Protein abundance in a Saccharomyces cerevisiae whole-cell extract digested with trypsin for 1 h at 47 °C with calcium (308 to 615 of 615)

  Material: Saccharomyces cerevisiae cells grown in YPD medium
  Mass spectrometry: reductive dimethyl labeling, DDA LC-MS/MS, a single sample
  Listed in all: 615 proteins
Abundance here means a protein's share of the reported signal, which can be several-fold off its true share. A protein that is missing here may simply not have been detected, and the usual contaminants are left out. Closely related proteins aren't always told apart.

| rank | symbol | abundance (ppm) |
| --- | --- | --- |
| 308 | SEC13 | 210 |
| 309 | YAR1 | 210 |
| 310 | CYC1/CYC7 | 210 |
| 311 | ADE12 | 210 |
| 312 | SAM2 | 210 |
| 313 | VMA13 | 210 |
| 314 | URA7 | 200 |
| 315 | GLN4 | 200 |
| 316 | LYS1 | 200 |
| 317 | ABF2 | 200 |
| 318 | MAE1 | 200 |
| 319 | HSP78 | 190 |
| 320 | NIP1 | 190 |
| 321 | RPT5 | 190 |
| 322 | VMA5 | 190 |
| 323 | TUB2 | 190 |
| 324 | SEC4 | 190 |
| 325 | APA1 | 180 |
| 326 | TRR1 | 180 |
| 327 | ADH2 | 180 |
| 328 | HSP26 | 180 |
| 329 | MES1 | 180 |
| 330 | ADH3 | 180 |
| 331 | TPA1 | 180 |
| 332 | TIF4631 | 180 |
| 333 | ARO1 | 180 |
| 334 | QCR2 | 180 |
| 335 | AAT2 | 170 |
| 336 | YRB1 | 170 |
| 337 | DSK2 | 170 |
| 338 | APE3 | 170 |
| 339 | RPS29B | 170 |
| 340 | RPS30B/RPS30A | 170 |
| 341 | FUN12 | 170 |
| 342 | TIF34 | 160 |
| 343 | NEW1 | 160 |
| 344 | SUP45 | 160 |
| 345 | CCT4 | 160 |
| 346 | RPN6 | 150 |
| 347 | YPL225W | 150 |
| 348 | APE1 | 150 |
| 349 | CCP1 | 150 |
| 350 | RPN2 | 150 |
| 351 | CCS1 | 150 |
| 352 | HAS1 | 150 |
| 353 | CIC1 | 150 |
| 354 | SBP1 | 150 |
| 355 | CAM1 | 150 |
| 356 | NUM1 | 150 |
| 357 | PWP1 | 150 |
| 358 | RPC40 | 150 |
| 359 | HSP31 | 140 |
| 360 | HIS1 | 140 |
| 361 | PEP4 | 140 |
| 362 | CCT7 | 140 |
| 363 | HTS1 | 140 |
| 364 | VPH1 | 140 |
| 365 | FSH1 | 140 |
| 366 | CBR1 | 140 |
| 367 | IMD4 | 140 |
| 368 | CCT3 | 140 |
| 369 | SUB2 | 140 |
| 370 | RPT6 | 140 |
| 371 | GPD2 | 140 |
| 372 | PRE8 | 130 |
| 373 | SEC31 | 130 |
| 374 | CCT5 | 130 |
| 375 | RRB1 | 130 |
| 376 | LPD1 | 130 |
| 377 | VPS1 | 130 |
| 378 | TPM2 | 130 |
| 379 | UBA1 | 130 |
| 380 | SAR1 | 130 |
| 381 | BRX1 | 130 |
| 382 | TYS1 | 130 |
| 383 | CAR2 | 130 |
| 384 | CLC1 | 130 |
| 385 | TIF11 | 130 |
| 386 | COR1 | 120 |
| 387 | CPR5 | 120 |
| 388 | TPS1 | 120 |
| 389 | CPA2 | 120 |
| 390 | RPL22A | 120 |
| 391 | SUP35 | 120 |
| 392 | MDH1 | 120 |
| 393 | PRS3 | 120 |
| 394 | LEU4 | 120 |
| 395 | SMT3 | 120 |
| 396 | YMR226C | 120 |
| 397 | GPD1 | 120 |
| 398 | ADE3 | 110 |
| 399 | ARA1 | 110 |
| 400 | VMA10 | 110 |
| 401 | NAP1 | 110 |
| 402 | MXR1 | 110 |
| 403 | PRE4 | 110 |
| 404 | CHC1 | 110 |
| 405 | SUI3 | 110 |
| 406 | PRE6 | 110 |
| 407 | PNC1 | 110 |
| 408 | RPN9 | 110 |
| 409 | YKT6 | 110 |
| 410 | GRX2 | 110 |
| 411 | MRH1/YRO2 | 110 |
| 412 | RAD23 | 110 |
| 413 | MET10 | 110 |
| 414 | RPT3 | 100 |
| 415 | CYT1 | 100 |
| 416 | SEC27 | 100 |
| 417 | LSP1 | 100 |
| 418 | PYP1 | 100 |
| 419 | SEC14 | 100 |
| 420 | IDH1 | 99 |
| 421 | EXG1 | 98 |
| 422 | RPL15B | 97 |
| 423 | PUB1 | 96 |
| 424 | ARG1 | 95 |
| 425 | RVB2 | 94 |
| 426 | RVB1 | 94 |
| 427 | YLR257W | 93 |
| 428 | RDL1 | 93 |
| 429 | PRB1 | 92 |
| 430 | CLU1 | 91 |
| 431 | TCP1 | 91 |
| 432 | SBA1 | 90 |
| 433 | YCR051W | 89 |
| 434 | FKS1/GSC2 | 89 |
| 435 | HYR1 | 88 |
| 436 | TOM70 | 88 |
| 437 | HMO1 | 87 |
| 438 | YPT1 | 87 |
| 439 | BGL2 | 86 |
| 440 | AHA1 | 86 |
| 441 | NUG1 | 85 |
| 442 | DPH5 | 85 |
| 443 | MMF1 | 84 |
| 444 | DAK1 | 83 |
| 445 | COP1 | 83 |
| 446 | SSE2 | 83 |
| 447 | YGP1 | 82 |
| 448 | YPT7 | 82 |
| 449 | HMF1 | 82 |
| 450 | AAP1 | 80 |
| 451 | RET2 | 80 |
| 452 | PRE9 | 79 |
| 453 | YHM2 | 78 |
| 454 | SEC21 | 78 |
| 455 | DLD3 | 78 |
| 456 | CCT6 | 77 |
| 457 | PRO2 | 77 |
| 458 | NOP7 | 77 |
| 459 | MIR1 | 76 |
| 460 | ATP5 | 76 |
| 461 | RTG2 | 76 |
| 462 | DBP5 | 76 |
| 463 | ARX1 | 76 |
| 464 | URA5 | 75 |
| 465 | ARO7 | 75 |
| 466 | ACO2 | 75 |
| 467 | KAP95 | 75 |
| 468 | ADE16 | 74 |
| 469 | SSD1 | 74 |
| 470 | SPT16 | 74 |
| 471 | ADE6 | 73 |
| 472 | MGE1 | 73 |
| 473 | KRI1 | 72 |
| 474 | SNU13 | 72 |
| 475 | NMD3 | 71 |
| 476 | HPT1 | 71 |
| 477 | YNL208W | 71 |
| 478 | RPO21 | 70 |
| 479 | SCS2 | 70 |
| 480 | ADE13 | 70 |
| 481 | GRX4 | 69 |
| 482 | EDE1 | 68 |
| 483 | SAC1 | 68 |
| 484 | YNL134C | 68 |
| 485 | NHP2 | 67 |
| 486 | MDH3 | 67 |
| 487 | LSC1 | 67 |
| 488 | TDH1 | 67 |
| 489 | TMA7 | 66 |
| 490 | TOH1 | 66 |
| 491 | LAP3 | 65 |
| 492 | KRE2 | 65 |
| 493 | PAA1 | 65 |
| 494 | FSF1 | 64 |
| 495 | ATP4 | 64 |
| 496 | TOM40 | 64 |
| 497 | SHB17 | 62 |
| 498 | SER33/SER3 | 62 |
| 499 | FES1 | 62 |
| 500 | RNA1 | 62 |
| 501 | YML131W | 61 |
| 502 | HXK1 | 60 |
| 503 | QCR7 | 60 |
| 504 | MET3 | 60 |
| 505 | SSH1 | 60 |
| 506 | CDC12 | 60 |
| 507 | SEC26 | 60 |
| 508 | TUB1/TUB3 | 59 |
| 509 | NCP1 | 59 |
| 510 | AIP1 | 58 |
| 511 | LEU2 | 58 |
| 512 | SEC24 | 58 |
| 513 | NOP15 | 57 |
| 514 | CDC3 | 57 |
| 515 | ARG4 | 56 |
| 516 | FAA4 | 56 |
| 517 | APE2 | 56 |
| 518 | RPT4 | 56 |
| 519 | ERB1 | 56 |
| 520 | RPT2 | 56 |
| 521 | CUB1 | 55 |
| 522 | GAS5 | 54 |
| 523 | HXT3 | 54 |
| 524 | NCL1 | 53 |
| 525 | KGD1 | 53 |
| 526 | PRS1 | 53 |
| 527 | GOR1 | 53 |
| 528 | ALO1 | 52 |
| 529 | MCR1 | 51 |
| 530 | RPA190 | 50 |
| 531 | SFA1 | 50 |
| 532 | MAL12/MAL32 | 49 |
| 533 | YMR315W | 48 |
| 534 | GUK1 | 48 |
| 535 | DDR48 | 47 |
| 536 | RIB3 | 47 |
| 537 | RPA135 | 47 |
| 538 | GGA2 | 46 |
| 539 | HRP1 | 46 |
| 540 | NSP1 | 46 |
| 541 | YDL124W | 45 |
| 542 | MVD1 | 44 |
| 543 | TIF35 | 44 |
| 544 | TIM44 | 44 |
| 545 | RNR1/RNR3 | 43 |
| 546 | SMI1 | 43 |
| 547 | VMA8 | 42 |
| 548 | TY1B-PR3/TY1B-ER2/TY1B-MR2/… | 42 |
| 549 | MET14 | 40 |
| 550 | SEC17 | 40 |
| 551 | OLE1 | 40 |
| 552 | ADH6 | 39 |
| 553 | URA6 | 39 |
| 554 | ERV25 | 39 |
| 555 | GLR1 | 38 |
| 556 | SPF1 | 38 |
| 557 | LYS9 | 37 |
| 558 | DST1 | 37 |
| 559 | BDH1 | 36 |
| 560 | RPB10 | 36 |
| 561 | SFM1 | 36 |
| 562 | GRE3 | 36 |
| 563 | NPA3 | 35 |
| 564 | PRE5 | 35 |
| 565 | RHO1 | 35 |
| 566 | LYS12 | 35 |
| 567 | YMR099C | 34 |
| 568 | COX6 | 33 |
| 569 | SUC2 | 33 |
| 570 | BBC1 | 33 |
| 571 | WRS1 | 31 |
| 572 | GCN1 | 30 |
| 573 | NOP12 | 30 |
| 574 | RRP12 | 30 |
| 575 | ERO1 | 29 |
| 576 | MSC7 | 29 |
| 577 | RPB2 | 28 |
| 578 | PHB2 | 28 |
| 579 | BFR2 | 27 |
| 580 | CIR1 | 26 |
| 581 | RPT1 | 25 |
| 582 | HXT4/HXT5 | 25 |
| 583 | HNT1 | 25 |
| 584 | ARO3 | 24 |
| 585 | ZRC1 | 24 |
| 586 | NFS1 | 24 |
| 587 | RPC19 | 24 |
| 588 | PSE1 | 23 |
| 589 | GLT1 | 22 |
| 590 | PDR16 | 22 |
| 591 | PUP2 | 21 |
| 592 | VMA6 | 21 |
| 593 | NPT1 | 20 |
| 594 | PRE1 | 20 |
| 595 | HIS7 | 20 |
| 596 | TRP3 | 20 |
| 597 | DHH1 | 19 |
| 598 | YNL247W | 18 |
| 599 | CRP1 | 18 |
| 600 | FMP52 | 17 |
| 601 | SRP68 | 16 |
| 602 | MRT4 | 16 |
| 603 | IDH2 | 15 |
| 604 | PRE7 | 15 |
| 605 | PRP43 | 15 |
| 606 | NOG1 | 12 |
| 607 | CDC42 | 11 |
| 608 | RPP1 | 11 |
| 609 | UBP6 | 9.7 |
| 610 | PUS7 | 9 |
| 611 | KRE33 | 8.4 |
| 612 | SRV2 | 8.2 |
| 613 | LYS4 | 6.6 |
| 614 | UTP8 | 4.3 |
| 615 | SPB1 | 1.7 |